**PA3753 Uncharacterized protein PA3753, Pseudomonas aeruginosa**

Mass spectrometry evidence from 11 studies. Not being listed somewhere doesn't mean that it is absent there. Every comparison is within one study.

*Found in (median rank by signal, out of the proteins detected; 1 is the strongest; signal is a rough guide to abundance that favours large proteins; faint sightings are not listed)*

- cultured cells | #1100 of 2800 (10 studies, middle half 1100 to 1400)
- cultured cells (Pseudomonas aeruginosa with Pseudomonas phage phiKZ) | #1800 of 3300 (1 study)
- cultured cells (Pseudomonas aeruginosa with Pseudomonas phage WCHPA-P1) | #2200 of 3400 (1 study)
- intracellular in epithelial cells (Pseudomonas aeruginosa with Homo sapiens) | #2400 of 4200 (1 study)

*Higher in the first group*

- oxaborole-resistant mutant 5 vs wild type — Pseudomonas aeruginosa cultured in LB medium to early stationary phase — 1.8× (n=4)
- oxaborole-resistant mutant 7 vs wild type — Pseudomonas aeruginosa cultured in LB medium to early stationary phase — 1.6× (n=4)
- oxaborole-resistant mutant 10 vs wild type — Pseudomonas aeruginosa cultured in LB medium to early stationary phase — 2.4× (n=4)
- oxaborole-resistant mutant 11 vs wild type — Pseudomonas aeruginosa cultured in LB medium to early stationary phase — 3× (n=4)

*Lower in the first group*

- carbenicillin (4 h) vs untreated 4 h control — Pseudomonas aeruginosa clinical isolate LESB58 grown in cation-adjusted Mueller-Hinton broth — 2.3× (n=4)